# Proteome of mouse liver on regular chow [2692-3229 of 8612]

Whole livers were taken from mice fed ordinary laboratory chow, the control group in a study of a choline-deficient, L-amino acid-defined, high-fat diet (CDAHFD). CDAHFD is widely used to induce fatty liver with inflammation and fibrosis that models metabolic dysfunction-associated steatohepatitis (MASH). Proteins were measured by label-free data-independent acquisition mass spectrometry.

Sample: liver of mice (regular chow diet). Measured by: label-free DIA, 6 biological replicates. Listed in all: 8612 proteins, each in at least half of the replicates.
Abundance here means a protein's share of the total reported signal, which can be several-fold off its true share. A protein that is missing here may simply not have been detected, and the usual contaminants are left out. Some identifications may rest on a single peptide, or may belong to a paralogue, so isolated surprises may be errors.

gene	amount (ppm)
Prkab1	18
Aspscr1	18
Uap1l1	18
Hint3	18
Thumpd1	18
Dis3l2	18
Jpt2	18
Mgam	18
Ppfibp2	18
Septin10	18
Atpaf2	18
Mboat7	18
Pnpla8	18
Rwdd1	18
Erc1	18
Atp1b3	18
Selenop	18
Htatsf1	18
Lsm6	18
Ube4a	18
Npc1	18
Usp4	18
Mt-Cyb	18
Mrpl27	18
Supt16h	18
Ints1	18
Trip12	18
Tmem126b	18
Irf2bpl	18
Cnot10	18
Serpind1	18
Septin4	18
Kctd12	18
Vti1b	17
Spast	17
Hnrnpa0	17
Psme4	17
Bola1	17
Smarcc2	17
Erbin	17
Cyp4a10	17
Pithd1	17
Gpcpd1	17
Bclaf1	17
G6pdx	17
Prpf31	17
Ppip5k2	17
Mettl27	17
Myo1e	17
Nae1	17
Rai14	17
Rabl3	17
Lamtor1	17
Vkorc1l1	17
Stk24	17
Abcb8	17
Srsf9	17
Bad	17
Comtd1	17
Eny2	17
Rbsn	17
Reep5	17
Mfn1	17
Prkra	17
Pin4	17
Mta2	17
Pkp2	17
Mrps18b	17
Dnajc25	17
Arhgef12	17
Hmox1	17
Atxn2l	17
Map2k3	17
Tubg1	17
Hbs1l	17
Atp6v1f	17
Eps15l1	17
Pgghg	17
Hdgfl2	17
Dennd4c	17
Tollip	17
Dazap1	17
Taok3	17
Cul3	17
Fhip2a	17
Chd4	17
Rnf213	17
Dctpp1	17
Snf8	17
Arap1	17
Commd5	17
Rpa1	17
Smad1	17
Nckap1	17
Mrpl3	17
Map7	17
Dnajc2	17
Inpp5b	17
Mlxipl	17
Safb	17
Faf1	17
Fhit	17
Dcun1d1	17
Als2	17
Mrpl14	17
Dync1li2	17
Raph1	17
Tm9sf1	17
Nlrx1	17
Xrn2	17
Emc3	17
Mapk3	17
Cpn1	17
Cdv3	17
Prg2	17
Vta1	17
Baiap2	17
Cideb	16
Nasp	16
Klkb1	16
Siae	16
Cad	16
Ndufaf7	16
Prrc2a	16
Washc3	16
Meak7	16
Atp6ap1	16
Aifm2	16
Nhlrc3	16
Nmnat1	16
Golph3	16
Hars2	16
Ndufc2	16
Ogfr	16
Trnt1	16
Rab17	16
Alg8	16
Masp1	16
Ints5	16
Hdhd2	16
Gga1	16
Chac2	16
Rilp	16
Dnajc19	16
Cyrib	16
Rbm39	16
Vps35l	16
Zranb2	16
Hectd3	16
Sil1	16
Wasf2	16
Abi1	16
Hmgb2	16
Nudt14	16
Tln2	16
Kank2	16
Rps6ka1	16
Abraxas2	16
Pmvk	16
Ascc2	16
Mapk9	16
Add1	16
Nudcd1	16
Abca1	16
Lcmt1	16
Ppp2r5d	16
Cdk5	16
Nhp2	16
Gltpd2	16
Purb	16
Lrrfip1	16
Tor1a	16
Pex7	16
Skic8	16
Fmo4	16
Rnf114	16
Wdr91	16
Sh3bgrl3	16
Nxf1	16
Dnajb12	16
Trim65	16
Nup133	16
Mrps24	16
Ubac1	16
Ctdsp1	16
Stx7	16
Lipt1	16
Numa1	16
Ank1	16
Smpdl3a	16
Enpp4	16
Pds5b	16
Tex264	16
Pusl1	16
Nop2	15
Trim14	15
Ivns1abp	15
Spryd7	15
Abhd15	15
Gcc1	15
Yipf3	15
Tfrc	15
Ipo4	15
Csrp3	15
Ptgr1	15
Pelo	15
Tgfbi	15
Tap1	15
Cdc123	15
Dsc2	15
Icam1	15
Fbxo22	15
Ago2	15
Ppm1f	15
Cdc5l	15
Mapre1	15
Ptp4a2	15
Abcd1	15
Emc6	15
Ublcp1	15
Rmc1	15
Dnajc7	15
Acsl3	15
Ccdc93	15
Hopx	15
B3gat3	15
Uba3	15
Chchd1	15
Mib1	15
Ifi204	15
Skic3	15
Exoc7	15
Tradd	15
Adss1	15
Slc27a4	15
Mrps2	15
Mrps14	15
Slco2a1	15
Bcl2l1	15
Mrpl53	15
Trmt10c	15
Nectin2	15
Wdr82	15
Mrpl40	15
Dnase2	15
Stxbp2	15
Exosc8	15
St3gal1	15
Mrto4	15
Aamp	15
Znrd2	15
P2rx4	15
Ube2j1	15
Kpna4	15
Papss1	15
Nipsnap2	15
Myo1d	15
Numbl	15
Nfic	15
Vps26c	15
Ldlr	15
Mon2	15
Phaf1	15
Nfix	15
Cldn3	15
Rab11b	15
Map1s	15
Lmf2	15
Snx4	15
Rmnd1	15
Saa4	15
Cnot1	15
Snap29	15
Mrpl49	15
Uck1	15
Lsm2	15
Pde12	15
Tmlhe	15
Fyn	15
Dxo	15
Tmem120a	15
Arhgef7	15
Esyt2	15
Cars2	15
Dtd2	15
Immp2l	15
Ssu72	15
Q9CRC3	15
Washc2	15
Adpgk	15
Eif2s3y	15
Ciao3	15
Ddx46	15
Ankrd17	15
F5	15
Rxra	15
Cmtm6	15
Vcpip1	15
Arfgef2	15
Ckap4	15
Gigyf2	15
Nt5c2	15
Supt5h	14
Lrrc40	14
Xpot	14
Ddx23	14
Mff	14
Tusc3	14
Osgep	14
Stmn1	14
Lias	14
Rad21	14
Eif2d	14
Usp7	14
Serpina10	14
Ctsh	14
Mob2	14
Stat2	14
Bcas3	14
Eng	14
Prrc2c	14
Oga	14
Nat10	14
Ascc3	14
Rplp1	14
Cant1	14
Ciapin1	14
Anp32e	14
Anxa1	14
Ctsl	14
Plekha6	14
Amdhd2	14
Ccar1	14
Timm23	14
Tbcc	14
Ptpn1	14
Tmx4	14
Ctsf	14
Rabac1	14
Sod3	14
Cd302	14
Eipr1	14
Commd7	14
Tiprl	14
Gid8	14
Lrba	14
Rab3gap2	14
Hspa14	14
Scaf8	14
Fcer1g	14
Tex2	14
Rwdd4	14
Rps6kb2	14
Vamp7	14
Krt19	14
Spg7	14
Adck5	14
Dhx29	14
Isyna1	14
Th	14
Ccdc25	14
Nars2	14
Scfd2	14
Rnmt	14
Sdsl	14
Scyl3	14
Dab2	14
Irgq	14
Hspbp1	14
Sptb	14
Bcas2	14
Lgals8	14
Golim4	14
Mipep	14
Spag9	14
Otulin	14
Serpina3n	14
Cul4b	14
Ldhb	14
Dnajb1	14
St3gal4	14
Rap1gds1	14
Qpctl	14
Arih1	14
Ngly1	14
Wdr48	14
Cox7a2	14
Itm2b	14
Adam10	14
Psmb9	14
Rnf181	14
Mvd	14
Abhd12	14
Ipo9	14
Nadsyn1	14
Snrpc	14
Necap1	14
Sult5a1	14
Kif1c	14
Mrpl57	14
Sympk	14
Cstf2	14
Pik3c3	14
Fastkd2	14
Lclat1	14
Cdh1	14
Mms19	14
Ube4b	14
Scamp4	14
Snw1	14
S100a1	14
Dusp3	14
Ndrg3	14
Ap3s1	14
Zpr1	14
Dpy30	14
Bles03	14
Trappc8	14
Coro1a	14
Gemin5	14
Miga2	14
Cherp	13
Ddx19a	13
Thbs1	13
Ppfibp1	13
Ccdc9	13
Nid2	13
Mtm1	13
Herpud1	13
Slco1a4	13
Chm	13
Lhpp	13
Rock1	13
Marcksl1	13
Nup58	13
Hcls1	13
Emd	13
Hgsnat	13
Carm1	13
Slc2a9	13
Pcmtd1	13
Pef1	13
Pdcd2	13
Clip1	13
Dpt	13
Glg1	13
C1galt1	13
Diaph2	13
Birc6	13
Xrcc6	13
Grsf1	13
Rragc	13
Tnpo3	13
Hgh1	13
Nudt16	13
Smc3	13
Tsnax	13
Elac2	13
Babam2	13
Alas2	13
Babam1	13
Stam	13
Mrpl48	13
Exoc8	13
Heatr5b	13
Carnmt1	13
Cdo1	13
Tprkb	13
Gfpt1	13
Saraf	13
Emilin1	13
Mup21	13
Tns3	13
Dhodh	13
Chuk	13
Hmga1	13
Fhl1	13
Sars2	13
Cox16	13
Nqo1	13
Afm	13
Smarca5	13
Zzef1	13
Rraga	13
Hax1	13
Pik3r1	13
Acot9	13
Itpr1	13
Washc1	13
Cd44	13
Fxr2	13
Thoc7	13
Mtfr1l	13
Qsox1	13
Serinc3	13
Cyp2u1	13
Klhdc7a	13
Crbn	13
Slc39a14	13
Plekhf1	13
Tcf25	13
Farp2	13
Mlx	13
Tsc22d3	13
Txlng	13
Gprin3	13
Camk2g	13
Hspb1	13
Ttc1	13
Trir	13
Macf1	13
Cox15	13
Sgpp1	13
F12	13
Pea15	13
Lmo7	13
Hs1bp3	13
Retreg2	13
Slc35b2	13
Hip1r	13
Pcna	13
Coq10b	13
Rpl29	13
Elp1	13
Triobp	13
Galnt2	13
Mdp1	13
Itch	13
Coq4	13
Smpd2	13
Ahsa2	13
Cdk9	13
Unc119b	12
Tsfm	12
Scrib	12
Gsk3b	12
Sorbs3	12
Mrpl32	12